CAPZA1 F-actin-capping protein subunit alpha-1 in Gallus gallus

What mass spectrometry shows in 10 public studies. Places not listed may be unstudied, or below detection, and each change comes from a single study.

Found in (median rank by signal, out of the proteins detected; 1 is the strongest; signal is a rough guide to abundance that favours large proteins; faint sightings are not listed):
- breast muscle	no. 130 of 1300 (1 study)
- brain	no. 420 of 6300 (1 study)
- embryonic fibroblasts	no. 400 of 2300 (1 study)
- midbrain	no. 720 of 5800 (1 study)
- DF-1 cells	no. 560 of 2800 (1 study)
- DT40 cells	no. 830 of 5100 (2 studies, 510 to 1100)
- DF-1 cells (Gallus gallus with Infectious bursal disease virus)	no. 690 of 2900 (1 study)
- skeletal muscle	no. 510 of 1000 (1 study)
- liver	no. 990 of 3300 (2 studies, 730 to 1300)
- bursa of Fabricius (Gallus gallus with Reticuloendotheliosis virus)	no. 1400 of 5600 (1 study)

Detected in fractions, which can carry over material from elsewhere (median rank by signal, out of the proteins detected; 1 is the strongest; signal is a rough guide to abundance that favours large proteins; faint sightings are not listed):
- DT40 cells, chromatin	no. 1000 of 5700 (1 study)

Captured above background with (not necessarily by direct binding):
- anti-GFP pull-down of PCM1-GFP vs IgG control pull-down — pull-downs of centriolar satellites from sucrose gradient fractions of chicken DT40 cells expressing PCM1-GFP — quantified only in anti-GFP PCM1 (n=5)
- anti-GFP pull-down of PCM1-GFP vs IgG control pull-down, in STIL knockout cells — pull-downs of centriolar satellites from sucrose gradient fractions of chicken STIL knockout DT40 cells expressing PCM1-GFP — quantified only in anti-GFP PCM1 (n=4)